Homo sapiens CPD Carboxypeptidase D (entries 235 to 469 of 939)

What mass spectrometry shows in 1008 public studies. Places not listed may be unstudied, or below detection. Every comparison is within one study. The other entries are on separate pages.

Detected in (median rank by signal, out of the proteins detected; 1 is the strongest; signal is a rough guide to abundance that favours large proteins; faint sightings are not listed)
  HFFF-TERT fibroblasts (Homo sapiens with human cytomegalovirus) | no. 1900 of 7300 (1 study)
  bone marrow plasma cells | no. 1800 of 5900 (1 study)
  liver endothelial cells | no. 2100 of 8400 (1 study)
  brain microvascular endothelial cells | no. 1600 of 4900 (5 studies, 1400 to 2700)
  bile | no. 1000 of 2000 (2 studies, 810 to 1300)
  breast tumor | no. 1600 of 4700 (4 studies, 1300 to 3200)
  lentoid bodies | no. 2200 of 8700 (1 study)
  NUGC-4 cells | no. 1100 of 2300 (1 study)
  HCT-15 cells | no. 1800 of 5900 (2 studies, 700 to 2900)
  HK-2 cells (Homo sapiens with Severe acute respiratory syndrome coronavirus 2) | no. 1500 of 4300 (1 study)
  T24 cells | no. 1800 of 5700 (3 studies, 1500 to 2700)
  DKFZ-BT40 cells | no. 1800 of 5600 (1 study)
  choroid plexus organoids | no. 1900 of 6300 (1 study)
  MM6 cells | no. 1800 of 5900 (1 study)
  CFPAC-1 cells | no. 1100 of 2200 (2 studies, 780 to 1400)
  granulosa cells | no. 1600 of 4600 (3 studies, 1400 to 2200)
  cancer-associated fibroblasts | no. 1900 of 6700 (2 studies, 920 to 2900)
  glioblastoma cells | no. 2000 of 6800 (4 studies, 810 to 3200)
  RPTEC/TERT1 cells | no. 1400 of 3300 (2 studies, 1300 to 1400)
  enteroids | no. 1900 of 6300 (1 study)
  SUM159PT cells | no. 1800 of 5600 (5 studies, 820 to 3700)
  liver spheroids | no. 1900 of 5900 (1 study)
  skeletal muscle fibers | no. 1300 of 2800 (2 studies, 690 to 1900)
  differentiated neural progenitor cells | no. 1900 of 5900 (1 study)
  HT-1080 cells | no. 2000 of 6600 (4 studies, 1000 to 3100)
  tumor | no. 1900 of 6200 (1 study)
  BT-20 cells | no. 2200 of 8100 (1 study)
  NCI-H1975 cells | no. 1800 of 5500 (2 studies, 1100 to 2500)
  cardiac endothelial cells | no. 2200 of 8400 (1 study)
  cultured adipocytes | no. 1900 of 6000 (1 study)
  PNT1A cells | no. 1800 of 5300 (1 study)
  HPAC cells | no. 1900 of 6100 (1 study)
  pancreatic tumor | no. 2200 of 8200 (2 studies, 1700 to 2800)
  kidney cortex | no. 1900 of 6200 (1 study)
  differentiated neurons | no. 1400 of 3200 (1 study)
  trophectoderm stem cells | no. 1400 of 3000 (1 study)
  soleus muscle | no. 1900 of 5800 (1 study)
  aortic endothelial cells | no. 2300 of 8600 (1 study)
  BJ fibroblasts | no. 1200 of 2500 (1 study)
  KM12 cells | no. 1800 of 5500 (2 studies, 1600 to 2100)
  Flp-In 293 cells | no. 2200 of 7700 (1 study)
  ovarian carcinoma | no. 1700 of 4400 (1 study)
  HEK293 Flp-In cells | no. 2300 of 8400 (1 study)
  kidney endothelial cells | no. 2300 of 8500 (1 study)
  coronary artery smooth muscle cells | no. 1500 of 3600 (2 studies, 850 to 2200)
  HCT116 cells | no. 1800 of 5400 (32 studies, middle half 1500 to 2000)
  NCI-H929 cells | no. 2300 of 8500 (1 study)
  bronchial epithelial cells (Homo sapiens with Severe acute respiratory syndrome coronavirus 2) | no. 1800 of 5400 (1 study)
  OCI-Ly1 cells | no. 2200 of 7900 (1 study)
  HT-29 cells | no. 2100 of 7100 (6 studies, 840 to 3200)
  neuroepithelial stem cells | no. 1400 of 3200 (1 study)
  hTERT RPE-1 cells | no. 2100 of 7100 (3 studies, 2100 to 2900)
  OCI-AML2 cells | no. 1800 of 5200 (2 studies, 1800 to 1900)
  HD-MB03 cells | no. 1700 of 4300 (2 studies, 1100 to 2300)
  RC-K8 cells | no. 2300 of 7800 (1 study)
  SCC13 cells | no. 1700 of 4400 (1 study)
  KG-1a cells | no. 2000 of 6000 (1 study)
  brain endothelial cells | no. 2400 of 8500 (1 study)
  HEK293T cells | no. 2000 of 6000 (30 studies, middle half 1500 to 2300)
  dermal fibroblasts | no. 2000 of 5700 (9 studies, middle half 1500 to 2900)
  Huh1 cells | no. 2000 of 5900 (2 studies, 980 to 3000)
  NCI-H838 cells | no. 1500 of 3100 (1 study)
  HFFF2 cells (Homo sapiens with Human betaherpesvirus 5) | no. 2200 of 6800 (1 study)
  umbilical vein endothelial cells | no. 2000 of 5900 (3 studies, 1400 to 2200)
  iPSC-derived cortical neurons | no. 1900 of 5500 (2 studies, 1800 to 2100)
  iPSC-derived cardiomyocytes | no. 2100 of 6200 (5 studies, 1700 to 3500)
  fibroblasts (Homo sapiens with human cytomegalovirus) | no. 2200 of 6600 (1 study)
  lung adenocarcinoma cells | no. 2200 of 7100 (2 studies, 1500 to 3000)
  iPSC-derived dopaminergic neurons | no. 2500 of 8800 (1 study)
  skin fibroblasts | no. 1800 of 4300 (6 studies, 1400 to 2400)
  H4 cells | no. 1900 of 5100 (1 study)
  mesenchymal stem cells | no. 2100 of 6300 (3 studies, 1600 to 2800)
  esophagus | no. 2100 of 5900 (2 studies)
  pluripotent stem cell-derived neurons | no. 1700 of 4100 (1 study)
  SW480 cells | no. 2200 of 6900 (7 studies, 1700 to 4100)
  92-1 cells | no. 1500 of 2900 (1 study)
  pancreatic tumor epithelium | no. 1500 of 3200 (1 study)
  neural progenitor cells | no. 2300 of 7500 (2 studies, 2100 to 2600)
  Huh-7 Lunet cells | no. 1400 of 2700 (1 study)
  HL-60 cells | no. 2000 of 5500 (4 studies, 1400 to 2300)
  iPSC-derived midbrain progenitor cells | no. 2200 of 6700 (1 study)
  MDA-MB-468 cells | no. 2100 of 6200 (4 studies, 710 to 2400)
  H460 cells | no. 1900 of 4800 (2 studies, 1700 to 2000)
  iPSC-derived neurons | no. 2200 of 6800 (6 studies, 1100 to 2900)
  451Lu cells | no. 1700 of 4000 (1 study)
  prostate tumor orthograft (Homo sapiens with Mus musculus) | no. 1500 of 3000 (1 study)
  A549 cells (Homo sapiens with Severe acute respiratory syndrome coronavirus 2) | no. 1800 of 4100 (4 studies, 920 to 2300)
  aortic smooth muscle cells | no. 2000 of 5300 (1 study)
  HFF-1 cells | no. 2000 of 5400 (3 studies, 1200 to 2100)
  exocrine pancreas | no. 2100 of 5800 (2 studies, 1700 to 2500)
  blastocyst | no. 2100 of 5800 (1 study)
  OKF6/TERT1 cells | no. 1800 of 4100 (1 study)
  RD cells | no. 2400 of 7700 (2 studies, 1600 to 3300)
  H1975 cells | no. 1500 of 3000 (1 study)
  hepatocytes | no. 2000 of 5100 (3 studies, 1900 to 2600)
  HUVEC | no. 2300 of 6500 (5 studies, 1900 to 2900)
  MD55A3 cells | no. 2400 of 7700 (1 study)
  prostate | no. 1900 of 4700 (2 studies, 1500 to 2300)
  coronary artery endothelial cells | no. 1900 of 4700 (3 studies, 740 to 3100)
  BeWo b30 cells | no. 1800 of 4000 (1 study)
  KM12C cells | no. 2300 of 6800 (1 study)
  OVSAHO cells | no. 2000 of 5000 (1 study)
  medulloblastoma tumor | no. 2600 of 8300 (1 study)
  HFFF-TERT fibroblasts | no. 2400 of 6900 (2 studies, 1400 to 3300)
  A549-ACE2 cells (Homo sapiens with Severe acute respiratory syndrome-related coronavirus) | no. 2200 of 5700 (1 study)
  786-O cells | no. 1300 of 2200 (1 study)
  OCI-AML3 cells | no. 2200 of 6000 (1 study)
  transplanted colon organoids | no. 2000 of 4700 (1 study)
  pleura | no. 2100 of 5500 (1 study)
  H1944 cells | no. 1500 of 2700 (1 study)
  A375 cells | no. 2200 of 6000 (13 studies, middle half 1600 to 2600)
  OVCAR-3 cells | no. 2700 of 8700 (2 studies, 2100 to 3300)
  EA.hy926 cells | no. 2600 of 7900 (2 studies, 2300 to 2900)
  glioma stem cells | no. 2400 of 7000 (3 studies, 2200 to 2600)
  A549-ACE2 cells (Homo sapiens with Severe acute respiratory syndrome coronavirus 2) | no. 2200 of 5700 (3 studies, 1100 to 2800)
  AGS cells | no. 2100 of 5300 (3 studies, 960 to 2600)
  cerebellum | no. 1800 of 3800 (1 study)
  MV4-11 cells | no. 2300 of 6300 (6 studies, 1700 to 3100)
  N/TERT keratinocytes | no. 2000 of 4700 (1 study)
  SK-N-SH cells | no. 1700 of 3300 (1 study)
  kidney organoids | no. 1800 of 3800 (2 studies, 1700 to 2000)
  Panc-1 cells | no. 2400 of 6600 (5 studies, 1900 to 3300)
  A431 cells | no. 2600 of 8000 (2 studies, 2100 to 3200)
  22Rv1 cells | no. 2200 of 5600 (6 studies, 1500 to 3100)
  HFFF-TERT fibroblasts (Homo sapiens with Vaccinia virus) | no. 2500 of 6900 (2 studies, 1400 to 3500)
  H1299 cells | no. 2600 of 7500 (2 studies, 2400 to 2800)
  H9 embryonic stem cells | no. 2000 of 4600 (1 study)
  U2OS cells | no. 2500 of 7000 (10 studies, middle half 1700 to 3500)
  A549-ACE2 cells | no. 2200 of 5700 (3 studies, 780 to 2700)
  iPSC-derived endothelial cells | no. 2400 of 6700 (1 study)
  SW620 cells | no. 2500 of 6800 (3 studies, 2100 to 3400)
  Ishikawa cells | no. 2200 of 5400 (2 studies, 1900 to 2500)
  RH36 cells | no. 2000 of 4300 (1 study)
  bronchoalveolar lavage fluid | no. 1700 of 3300 (2 studies, 1000 to 2400)
  IMR-90 cells | no. 2600 of 7500 (1 study)
  HGEK-16 gingival keratinocytes (Homo sapiens with Aggregatibacter aphrophilus with Aggregatibacter actinomycetemcomitans) | no. 1800 of 3300 (1 study)
  NCI-H23 cells | no. 2400 of 6100 (2 studies, 2300 to 2400)
  PC-3 cells | no. 2500 of 6900 (7 studies, 1400 to 3600)
  Merkel cell carcinoma xenograft tumor (Homo sapiens with Mus musculus) | no. 3200 of 11000 (1 study)
  jejunal enteroids | no. 2500 of 6700 (1 study)
  HGEK-16 gingival keratinocytes (Homo sapiens with Aggregatibacter aphrophilus) | no. 1800 of 3300 (1 study)
  lung | no. 2600 of 7300 (4 studies, 840 to 4300)
  KM12SM cells | no. 2500 of 6700 (1 study)
  podocytes | no. 1600 of 2700 (2 studies)
  THP-1 macrophages | no. 2300 of 5500 (4 studies, 1700 to 3400)
  MOLM-13 cells | no. 2400 of 5800 (3 studies, 1000 to 2600)
  U1 cells (Homo sapiens with Human immunodeficiency virus 1) | no. 2500 of 6400 (1 study)
  HGEK-16 gingival keratinocytes (Homo sapiens with Aggregatibacter actinomycetemcomitans) | no. 1800 of 3300 (1 study)
  colon | no. 2100 of 4600 (4 studies, 1300 to 3000)
  HFE145 cells | no. 1500 of 2400 (1 study)
  U937 cells | no. 2300 of 5400 (6 studies, 1500 to 3300)
  neural stem cell spheroids | no. 1600 of 2600 (1 study)
  RCC4 cells | no. 2500 of 6300 (1 study)
  KMS-34 cells | no. 2200 of 4700 (1 study)
  NIH:OVCAR-3 cells | no. 2200 of 4900 (1 study)
  GAMG cells | no. 2700 of 7000 (2 studies, 1700 to 3600)
  keratinocytes | no. 2100 of 4100 (4 studies, 1700 to 2900)
  DAOY cells | no. 2500 of 5900 (2 studies, 2000 to 3000)
  intestinal epithelial cell monolayers | no. 2400 of 5500 (1 study)
  MOLT-4 cells | no. 2400 of 5600 (2 studies, 1600 to 3200)
  KURAMOCHI cells | no. 2300 of 5100 (1 study)
  olfactory mucosa | no. 1900 of 3300 (1 study)
  cultured cancer cells | no. 2900 of 8300 (1 study)
  A375R cells | no. 2400 of 5600 (1 study)
  cortical organoids | no. 2300 of 4900 (3 studies, 1100 to 2600)
  MCF-7 cells | no. 2700 of 6900 (14 studies, middle half 2300 to 3400)
  HK-2 cells | no. 2200 of 4600 (2 studies, 1900 to 2500)
  prostate cancer cells | no. 2700 of 7100 (3 studies, 580 to 3000)
  SK-N-BE(2) cells (Homo sapiens with Human alphaherpesvirus 3) | no. 2400 of 5600 (1 study)
  HGEK-16 gingival keratinocytes | no. 1800 of 3100 (1 study)
  SW48 cells | no. 1900 of 3400 (1 study)
  meibomian gland carcinoma cells | no. 2000 of 3800 (1 study)
  MIA PaCa-2 cells | no. 2600 of 6500 (6 studies, 2300 to 3800)
  Caki-2 cells | no. 1900 of 3300 (1 study)
  retinal pigment epithelium | no. 2800 of 7100 (1 study)
  WM239A cells | no. 2800 of 7200 (1 study)
  2102Ep cells | no. 1900 of 3200 (1 study)
  lung tumor | no. 2300 of 4700 (5 studies, 2000 to 4600)
  bone marrow mesenchymal progenitor cells | no. 2000 of 3500 (1 study)
  BT12 cells | no. 1600 of 2400 (1 study)
  thyroid gland | no. 2100 of 4000 (1 study)
  pancreatic stellate cells | no. 2200 of 4200 (1 study)
  metastatic pancreatic ductal adenocarcinoma tumor | no. 2800 of 7000 (1 study)
  K562 cells | no. 2700 of 6500 (18 studies, middle half 2400 to 3700)
  intracellular in epithelial cells (Pseudomonas aeruginosa with Homo sapiens) | no. 2200 of 4200 (1 study)
  internal thoracic artery endothelial cells | no. 1800 of 3000 (1 study)
  RKO cells | no. 2800 of 7000 (5 studies, 2100 to 4100)
  RPMI-8226 cells | no. 2700 of 6200 (2 studies, 2500 to 2900)
  peripheral blood leukemia cells | no. 2500 of 5600 (3 studies, 2300 to 3400)
  kidney | no. 2700 of 6400 (1 study)
  medulloblastoma | no. 3000 of 7700 (2 studies, 2600 to 3400)
  peripheral blood leukocytes | no. 2200 of 4100 (1 study)
  SK-N-SH cells (Homo sapiens with Japanese encephalitis virus) | no. 1900 of 3200 (1 study)
  glioblastoma stem cells | no. 1900 of 2900 (2 studies, 1500 to 2200)
  NBL-S cells | no. 2100 of 3900 (1 study)
  paraganglioma | no. 2000 of 3500 (1 study)
  LX-2 cells | no. 3000 of 7300 (2 studies, 2700 to 3200)
  ECRF24 cells | no. 2000 of 3300 (1 study)
  monocyte-derived macrophages | no. 2700 of 5900 (3 studies, 1600 to 2800)
  SET-2 cells | no. 2700 of 5900 (1 study)
  SIG-M5 cells | no. 2700 of 5800 (1 study)
  midbrain organoids | no. 2800 of 6300 (1 study)
  synovial membrane | no. 2900 of 7000 (1 study)
  diffuse intrinsic pontine glioma cells | no. 2200 of 4100 (1 study)
  HEK293T cells (Homo sapiens with Severe acute respiratory syndrome coronavirus 2) | no. 2500 of 5200 (1 study)
  Caki-1 cells | no. 1800 of 2800 (2 studies, 1500 to 2200)
  cerebral organoids | no. 2800 of 6500 (6 studies, 1800 to 3800)
  intrahepatic cholangiocarcinoma cell lines | no. 1800 of 2700 (1 study)
  primary hepatocytes | no. 2600 of 5400 (2 studies, 2500 to 2700)
  RS4;11 cells | no. 2700 of 5800 (1 study)
  pancreatic cancer cell lines | no. 2100 of 3500 (1 study)
  Tig120 fibroblasts | no. 2100 of 3500 (1 study)
  UM-UC-3 cells | no. 2300 of 4100 (2 studies, 2100 to 2400)
  HaCaT cells | no. 3200 of 8400 (3 studies, 3100 to 5600)
  iPS cells | no. 2300 of 4300 (3 studies, 1700 to 2500)
  iPSC-derived retinal pigment epithelium | no. 3100 of 7600 (1 study)
  cytotrophoblast progenitor cells | no. 1900 of 2900 (1 study)
  HMC3 cells | no. 3200 of 8100 (2 studies, 2100 to 4300)
  NALM-6 cells | no. 3200 of 8100 (1 study)
  skin tumor | no. 2900 of 6500 (1 study)
  PEO1 cells | no. 2900 of 6300 (1 study)
  MUTZ-3 cells | no. 2300 of 4200 (1 study)
  CaOV3 cells | no. 2600 of 5000 (1 study)
  SeAx cells | no. 2200 of 3500 (1 study)
  white matter | no. 3100 of 6900 (1 study)
  NT2-D1 cells | no. 2600 of 4800 (1 study)
  urothelial tumor cells | no. 2300 of 3700 (1 study)
  colon mucosa | no. 2500 of 4600 (2 studies, 2300 to 2800)
  olfactory neuroepithelial cells | no. 2000 of 2900 (1 study)
  epithelial cells | no. 2000 of 2900 (1 study)
  hCMEC/D3 cells | no. 2800 of 5500 (2 studies, 2000 to 3500)
  AML blasts | no. 2700 of 5000 (1 study)
  skull bone marrow | no. 2500 of 4300 (1 study)
  pluripotent stem cells | no. 2800 of 5600 (1 study)
  temporal cortex | no. 2600 of 4800 (2 studies, 2500 to 2800)